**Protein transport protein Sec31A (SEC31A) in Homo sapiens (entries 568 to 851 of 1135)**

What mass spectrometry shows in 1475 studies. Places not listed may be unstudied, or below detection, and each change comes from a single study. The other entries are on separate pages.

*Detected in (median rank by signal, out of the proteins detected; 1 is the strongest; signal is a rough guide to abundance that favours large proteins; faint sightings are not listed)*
  ES-2 cells: rank 1100 of 4800 (1 study)
  HFE145 cells: rank 750 of 2400 (1 study)
  tonsil: rank 1100 of 5000 (1 study)
  NB4 cells: rank 1100 of 4900 (2 studies, 820 to 1300)
  H460 cells: rank 1100 of 4800 (2 studies, 540 to 1600)
  dentate gyrus: rank 1100 of 4900 (1 study)
  monocyte-derived macrophages: rank 960 of 3900 (10 studies, middle half 710 to 1200)
  neutrophils: rank 830 of 2900 (5 studies, 790 to 1300)
  bone marrow: rank 960 of 3800 (2 studies, 950 to 970)
  SF188 cells: rank 820 of 2800 (1 study)
  skin: rank 920 of 3400 (10 studies, middle half 710 to 990)
  KARPAS-45 cells: rank 910 of 3400 (1 study)
  regulatory T cells: rank 880 of 3100 (1 study)
  MOLM-13 cells: rank 1100 of 4800 (4 studies, 680 to 1500)
  NT2 cells: rank 1200 of 6100 (2 studies, 1000 to 1400)
  OVCAR-8 cells: rank 1200 of 6000 (3 studies, 730 to 1400)
  B-ALL cells: rank 680 of 1800 (1 study)
  HMC3 cells: rank 1400 of 8100 (2 studies, 1000 to 1900)
  leukemic stem/progenitor cells: rank 1400 of 7800 (1 study)
  WM-266-4 cells: rank 790 of 2500 (1 study)
  carotid atherosclerotic plaque: rank 880 of 3000 (2 studies, 640 to 1100)
  QBI-293 cells: rank 1300 of 7000 (1 study)
  iPSC-derived cardiomyocytes: rank 1100 of 4600 (8 studies, middle half 660 to 1600)
  HMEC-1 cells: rank 930 of 3300 (1 study)
  neural stem cell spheroids: rank 830 of 2600 (1 study)
  HCC1937 cells: rank 1000 of 4100 (1 study)
  KYSE-270 cells: rank 1500 of 8300 (1 study)
  OCI-AML3 cells: rank 1100 of 4300 (3 studies, 530 to 1700)
  prefrontal cortex: rank 1500 of 8500 (1 study)
  dermis: rank 810 of 2500 (2 studies, 560 to 1100)
  motor cortex: rank 890 of 3000 (1 study)
  small airway: rank 830 of 2600 (1 study)
  MDA-MB-415 cells: rank 1000 of 4000 (1 study)
  intervertebral disc (Homo sapiens with Mycobacterium tuberculosis): rank 600 of 1400 (1 study)
  skin organoid epidermis: rank 1400 of 7100 (1 study)
  patient-derived glioblastoma cells: rank 1000 of 4100 (1 study)
  LOUCY cells: rank 990 of 3600 (1 study)
  esophageal epithelium: rank 820 of 2500 (1 study)
  CD3+ T cells: rank 910 of 3100 (1 study)
  Capan-2 cells: rank 810 of 2400 (3 studies, 510 to 910)
  gastric tumor tissue: rank 630 of 1500 (1 study)
  NCI-H660 cells: rank 1600 of 9500 (1 study)
  breast: rank 840 of 2600 (5 studies, 400 to 1300)
  epidermis: rank 780 of 2300 (3 studies, 520 to 1100)
  BT-20 cells: rank 1300 of 6000 (2 studies, 1100 to 1400)
  hematopoietic stem cells: rank 970 of 3500 (1 study)
  differentiated SH-SY5Y cells: rank 600 of 1300 (1 study)
  monocytes: rank 890 of 2900 (4 studies, 440 to 1300)
  C1R cells: rank 780 of 2200 (1 study)
  proximal colon: rank 650 of 1600 (1 study)
  oral squamous cell carcinoma tissue: rank 680 of 1700 (1 study)
  myotubes: rank 840 of 2500 (3 studies, 260 to 1100)
  CFPAC-1 cells: rank 780 of 2200 (2 studies, 730 to 830)
  temporal cortex: rank 1200 of 4800 (2 studies, 1100 to 1300)
  HT-29 cells: rank 1400 of 7100 (6 studies, 800 to 2600)
  blood platelets: rank 850 of 2600 (4 studies, 420 to 1000)
  kidney organoids: rank 1000 of 3800 (2 studies, 800 to 1300)
  cardiac microtissue: rank 970 of 3300 (1 study)
  1411H cells: rank 770 of 2100 (1 study)
  MNT-1 cells: rank 1300 of 5800 (2 studies, 1200 to 1400)
  neuroblastoma cells: rank 670 of 1600 (3 studies, 350 to 1100)
  olfactory mucosa: rank 980 of 3300 (1 study)
  gastric tumor stroma: rank 670 of 1500 (1 study)
  heart left ventricle: rank 1300 of 5500 (3 studies, 620 to 1300)
  CCRF-CEM cells: rank 1000 of 3600 (1 study)
  skull: rank 1100 of 4200 (2 studies, 920 to 1300)
  SW480 cells: rank 1400 of 6900 (7 studies, 1100 to 2200)
  OCI cells: rank 920 of 2900 (1 study)
  HaCaT cells (Homo sapiens with Human alphaherpesvirus 1): rank 1300 of 5800 (1 study)
  JSQ-3 cells: rank 980 of 3300 (1 study)
  AMO-1 cells: rank 1100 of 3900 (2 studies, 800 to 1300)
  jejunal enteroids: rank 1400 of 6700 (1 study)
  CHME3 cells: rank 1100 of 3800 (1 study)
  pancreatic cancer cells: rank 1400 of 6300 (3 studies, 1300 to 1900)
  SU-DIPGXIII cells: rank 880 of 2600 (1 study)
  HaCaT cells: rank 1200 of 4900 (6 studies, 700 to 1300)
  ABC-1 cells: rank 1000 of 3300 (1 study)
  HEK293A cells: rank 1100 of 4400 (1 study)
  HEK293T cells (Homo sapiens with Human immunodeficiency virus 2): rank 490 of 820 (1 study)
  blood neutrophils: rank 1000 of 3500 (10 studies, middle half 830 to 1300)
  HSMM-C3 cells: rank 1100 of 4100 (1 study)
  iPSC-derived skeletal muscle cells: rank 600 of 1200 (1 study)
  peripheral blood AML blasts: rank 1300 of 5500 (1 study)
  CD8+ CAR-T cells: rank 1400 of 6400 (1 study)
  entorhinal cortex: rank 1200 of 4800 (1 study)
  MelJuSo cells: rank 1300 of 5000 (2 studies, 1100 to 1400)
  stem cell-derived islets: rank 1200 of 4700 (1 study)
  visceral adipose tissue: rank 860 of 2400 (2 studies, 850 to 870)
  HEK293T cells (Homo sapiens with Human immunodeficiency virus 1): rank 500 of 800 (1 study)
  SeAx cells: rank 1000 of 3500 (1 study)
  HD-MB03 cells: rank 1200 of 4300 (2 studies, 820 to 1500)
  type 1 skeletal muscle fibers: rank 770 of 1900 (1 study)
  OMM2.5 cells: rank 1000 of 3400 (1 study)
  Jurkat cells: rank 1400 of 6300 (16 studies, middle half 1200 to 1700)
  double-positive cells: rank 1400 of 5800 (1 study)
  Purkinje cells: rank 1000 of 3400 (1 study)
  H1688 cells: rank 830 of 2200 (1 study)
  MIA PaCa-2 cells: rank 1300 of 5200 (12 studies, middle half 1100 to 1600)
  neurons: rank 1400 of 5800 (1 study)
  LPS141 cells: rank 1500 of 6600 (1 study)
  endometrium: rank 1100 of 4000 (1 study)
  MKN cells: rank 860 of 2200 (1 study)
  HCT116 cells: rank 1400 of 5700 (27 studies, middle half 960 to 1700)
  induced regulatory T cells: rank 1100 of 3500 (1 study)
  hippocampus: rank 1200 of 4100 (4 studies, 700 to 1700)
  mobilized peripheral blood CD34+ cells: rank 1700 of 8300 (1 study)
  MKN45 cells: rank 910 of 2400 (1 study)
  premotor cortex: rank 1100 of 3700 (1 study)
  Flp-In 293 cells: rank 1600 of 7700 (1 study)
  CD4+ T cells: rank 1300 of 5200 (4 studies, 780 to 3100)
  HPB-ALL cells: rank 1100 of 3200 (1 study)
  mural thrombus: rank 780 of 1700 (1 study)
  NUGC-4 cells: rank 900 of 2300 (1 study)
  alveolar type 2 epithelial cells: rank 950 of 2600 (1 study)
  T cells: rank 1100 of 3700 (7 studies, 920 to 1400)
  low-grade serous ovarian cancer cells: rank 1100 of 3400 (1 study)
  NBL-S cells: rank 1200 of 3900 (1 study)
  HPAC cells: rank 920 of 2400 (3 studies, 340 to 1000)
  olfactory neuroepithelial cells: rank 1000 of 2900 (1 study)
  mature scar: rank 710 of 1400 (1 study)
  proximal tubular epithelial cells: rank 1500 of 6400 (1 study)
  meninges: rank 1100 of 3100 (1 study)
  HPAF-II cells: rank 990 of 2700 (3 studies, 990 to 1200)
  HepaRG cells: rank 900 of 2200 (3 studies, 400 to 920)
  maternal-fetal contact region: rank 660 of 1200 (1 study)
  upper respiratory tract swabs (Homo sapiens with Severe acute respiratory syndrome coronavirus 2): rank 660 of 1200 (1 study)
  iris: rank 1000 of 2800 (1 study)
  P12-ICHIKAWA cells: rank 1100 of 3300 (1 study)
  activated CD4+ T cells: rank 1100 of 3400 (1 study)
  pluripotent stem cells: rank 1400 of 5600 (1 study)
  SUIT-2 cells: rank 920 of 2300 (2 studies, 840 to 1000)
  KM12SM cells: rank 1600 of 6700 (1 study)
  T-REx-293 cells: rank 1600 of 7100 (2 studies, 1100 to 2100)
  type 2 skeletal muscle fibers: rank 840 of 1900 (1 study)
  NLF cells: rank 1200 of 3600 (1 study)
  neural retina: rank 550 of 810 (1 study)
  iPSC-derived cardiomyocyte differentiation culture: rank 1300 of 4400 (1 study)
  cortical neurons: rank 900 of 2200 (1 study)
  carotid artery: rank 900 of 2200 (1 study)
  urinary bladder: rank 1300 of 4600 (1 study)
  air-liquid interface bronchial epithelial cultures (Homo sapiens with Rhinovirus C): rank 850 of 1900 (1 study)
  gastric tumor tissue immune cells: rank 790 of 1600 (1 study)
  SCC61 cells: rank 1100 of 3300 (1 study)
  amnion: rank 900 of 2100 (1 study)
  Flp-In T-REx 293 cells: rank 1800 of 8300 (1 study)
  SK-HEP-1 cells: rank 1200 of 3600 (1 study)
  B cells: rank 1100 of 2900 (3 studies, 610 to 1200)
  prostate cancer cells: rank 1800 of 8400 (2 studies, 1500 to 2100)
  BEAS-2B cells: rank 1400 of 5100 (2 studies, 1100 to 1800)
  sensorimotor cortex: rank 1100 of 3200 (1 study)
  MUTZ-3 cells: rank 1300 of 4200 (1 study)
  KM12 cells: rank 1500 of 5500 (2 studies, 1400 to 1600)
  ACH-3P cells: rank 1000 of 2600 (1 study)
  glioblastoma tumor: rank 1100 of 3100 (1 study)
  kidney: rank 1100 of 3100 (8 studies, middle half 770 to 1600)
  placenta: rank 780 of 1500 (2 studies, 770 to 790)
  RMG-1 cells: rank 1000 of 2500 (1 study)
  small intestine epithelium: rank 600 of 890 (1 study)
  middle temporal gyrus: rank 1100 of 3200 (1 study)
  LNCaP-abl cells: rank 870 of 1900 (1 study)
  BeWo b30 cells: rank 1300 of 4000 (1 study)
  thrombus: rank 970 of 2300 (1 study)
  SQ20B cells: rank 1200 of 3200 (1 study)
  skeletal muscle fibers: rank 980 of 2300 (6 studies, 770 to 2100)
  N/TERT-1 keratinocytes: rank 1700 of 6900 (1 study)
  thymus: rank 1100 of 3100 (1 study)
  MO3.13 cells: rank 930 of 2000 (3 studies, 510 to 1100)
  IMR-32 cells: rank 1200 of 3200 (1 study)
  duodenum: rank 760 of 1300 (2 studies, 710 to 820)
  RD cells (Homo sapiens with Enterovirus A71): rank 1100 of 2600 (1 study)
  colon cancer cells: rank 1600 of 6100 (1 study)
  umbilical cord blood: rank 980 of 2200 (1 study)
  cerebral cortex: rank 1600 of 5500 (5 studies, 850 to 1800)
  sperm: rank 1400 of 4500 (6 studies, 820 to 2600)
  HEK293 Flp-In cells: rank 2000 of 8400 (1 study)
  gingival crevicular fluid (Homo sapiens with microbial community): rank 1100 of 2500 (1 study)
  HPDE cells: rank 1100 of 2500 (1 study)
  OV81.2 cells: rank 1800 of 7200 (1 study)
  diffuse intrinsic pontine glioma cells: rank 1100 of 2600 (1 study)
  melanoma tumor: rank 1100 of 2700 (1 study)
  SK-MEL-239 cells: rank 1500 of 4700 (1 study)
  lung alveoli: rank 890 of 1700 (1 study)
  SK-N-BE(2)-C cells: rank 1500 of 4700 (1 study)
  anus: rank 1100 of 2600 (1 study)
  brain: rank 1500 of 4700 (5 studies, 920 to 1800)
  spleen: rank 1200 of 3200 (1 study)
  lung adenocarcinoma cells: rank 1800 of 7100 (2 studies, 1000 to 2700)
  alveoli: rank 820 of 1400 (1 study)
  OVCAR-3 cells: rank 2100 of 8700 (2 studies, 840 to 3300)
  A431 cells: rank 1700 of 6200 (4 studies, 1200 to 2300)
  embryo: rank 760 of 1200 (1 study)
  white matter: rank 1300 of 3600 (3 studies, 1000 to 1700)
  H1944 cells: rank 1200 of 2700 (1 study)
  high-grade glioma: rank 1300 of 3500 (2 studies, 1000 to 1600)
  epidermal keratinocytes: rank 1300 of 3400 (2 studies, 1100 to 1500)
  LN-18 cells: rank 1100 of 2300 (1 study)
  RH36 cells: rank 1500 of 4300 (1 study)
  RKO cells: rank 1800 of 5900 (7 studies, 1300 to 1900)
  parietal cortex: rank 1400 of 3700 (1 study)
  left ventricle: rank 1600 of 5000 (5 studies, 1200 to 1700)
  ChiPS4 cells: rank 1400 of 3900 (1 study)
  SUP-T1 cells: rank 1200 of 2700 (2 studies, 950 to 1400)
  tubulointerstitium: rank 830 of 1300 (1 study)
  LS174T cells: rank 1600 of 4700 (2 studies)
  lung airway cells: rank 900 of 1500 (1 study)
  CD8+ T cells: rank 1200 of 2600 (3 studies, 1200 to 1700)
  epidermis of skin equivalent: rank 1400 of 3700 (1 study)
  muscle-tendon tissue: rank 1300 of 3000 (1 study)
  nasal secretions: rank 890 of 1400 (1 study)
  pancreatic cancer cell lines: rank 1400 of 3500 (1 study)
  SW48 cells: rank 1400 of 3400 (1 study)
  A375R cells: rank 1800 of 5600 (1 study)
  triple-negative breast cancer cells: rank 1200 of 2300 (1 study)
  rectal cancer: rank 1500 of 4000 (1 study)
  OCI-AML2 cells: rank 1800 of 5200 (2 studies, 910 to 2600)
  surgical drain fluid: rank 1000 of 1700 (1 study)
  metastatic tumor: rank 1100 of 2100 (1 study)
  SCC-25 cells: rank 1400 of 3300 (1 study)
  heart: rank 1600 of 4200 (3 studies, 1300 to 1800)
  MOLT-16 cells: rank 1400 of 3400 (1 study)
  prostate tumor xenograft: rank 970 of 1500 (1 study)
  lymph node: rank 1100 of 2000 (1 study)
  stratum corneum: rank 1500 of 3500 (1 study)
  temporal artery: rank 1600 of 4200 (1 study)
  ovary: rank 1500 of 3600 (2 studies)
  NCM460 cells: rank 940 of 1300 (1 study)
  thyroid: rank 1200 of 2000 (2 studies, 1000 to 1300)
  seminal vesicle: rank 1100 of 1800 (1 study)
  bronchoalveolar lavage fluid: rank 1800 of 4600 (1 study)
  Huh7 cells (Homo sapiens with Zika virus): rank 1100 of 1800 (1 study)
  CD4+ CAR-T cells: rank 1900 of 5100 (1 study)
  myocardium: rank 1400 of 2800 (1 study)
  H1975 cells: rank 1500 of 3000 (1 study)
  anterior lens capsule: rank 2000 of 5500 (1 study)
  breast cell lines: rank 1300 of 2300 (1 study)
  pancreatic ductal adenocarcinoma xenograft (Homo sapiens with Mus musculus): rank 1400 of 2800 (1 study)
  ocular surface: rank 1100 of 1600 (1 study)
  soleus muscle: rank 1900 of 4700 (2 studies, 1700 to 2000)
  HK-2 cells: rank 1900 of 4600 (2 studies, 680 to 3100)
  cerebellum: rank 1700 of 3700 (5 studies, 1100 to 2100)
  substantia nigra: rank 2000 of 5000 (2 studies)
  brainstem: rank 1800 of 4000 (1 study)
  143B cells: rank 1900 of 4500 (1 study)
  frontal lobe: rank 1500 of 3000 (1 study)
  adrenal medulla: rank 1400 of 2400 (1 study)
  PL45 cells: rank 1400 of 2500 (1 study)
  RT-112 cells: rank 1400 of 2600 (2 studies, 1100 to 1700)
  Huh7 cells (Homo sapiens with Poliovirus): rank 1200 of 1800 (1 study)
  occipital cortex: rank 1800 of 3800 (1 study)
  SUIT-2.028 cells: rank 1200 of 1700 (1 study)
  intestine: rank 1400 of 2400 (2 studies, 1100 to 1700)
  tumor-associated macrophages: rank 2000 of 4700 (2 studies, 800 to 3200)
  interventricular septum: rank 2200 of 5400 (1 study)
  Patu-T cells: rank 1500 of 2800 (1 study)
  tumor interstitial fluid: rank 1400 of 2200 (1 study)
  dorsolateral prefrontal cortex: rank 1600 of 2800 (1 study)
  Huh7 cells (Homo sapiens with Dengue virus): rank 1300 of 1800 (1 study)
  sputum: rank 1400 of 2200 (2 studies, 1100 to 1700)
  skeletal muscle: rank 1600 of 2800 (10 studies, middle half 1200 to 1800)
  occipital artery: rank 2000 of 4200 (1 study)
  trigeminal ganglion: rank 1500 of 2300 (1 study)
  HGEK-16 gingival keratinocytes (Homo sapiens with Aggregatibacter aphrophilus): rank 1800 of 3300 (1 study)
  HBLAK cells: rank 1500 of 2400 (1 study)
  medulla oblongata: rank 1700 of 2900 (1 study)
  urine: rank 1500 of 2300 (1 study)
  intrahepatic cholangiocarcinoma cell lines: rank 1600 of 2700 (1 study)
  left atrial appendage: rank 1500 of 2200 (1 study)
  HGEK-16 gingival keratinocytes: rank 1800 of 3100 (1 study)
  Ishikawa cells: rank 2000 of 3900 (1 study)
  left ventricle myocardium: rank 1700 of 2700 (1 study)
  olfactory bulb: rank 1800 of 3000 (2 studies, 1500 to 2100)
  HGEK-16 gingival keratinocytes (Homo sapiens with Aggregatibacter actinomycetemcomitans): rank 1900 of 3300 (1 study)
  HGEK-16 gingival keratinocytes (Homo sapiens with Aggregatibacter aphrophilus with Aggregatibacter actinomycetemcomitans): rank 1900 of 3300 (1 study)
  right ventricle myocardium: rank 1700 of 2600 (1 study)
  frontal cortex: rank 2100 of 3900 (4 studies, 1500 to 2200)
  temporal lobe: rank 2100 of 3800 (1 study)
  CuFi-5 cells: rank 2100 of 3700 (1 study)
  DLD-1 cells: rank 3300 of 9300 (2 studies, 1800 to 4800)
  blood: rank 2000 of 3400 (1 study)
  PEO1 cells: rank 3100 of 6300 (1 study)
  germinal vesicle oocytes: rank 3200 of 6000 (1 study)
  OV231 cells: rank 4000 of 7200 (1 study)
  2-cell embryo: rank 3700 of 6100 (1 study)

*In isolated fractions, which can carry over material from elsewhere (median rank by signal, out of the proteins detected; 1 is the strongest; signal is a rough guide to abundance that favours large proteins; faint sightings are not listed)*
  fibroblasts, cytosol: rank 210 of 6100 (1 study)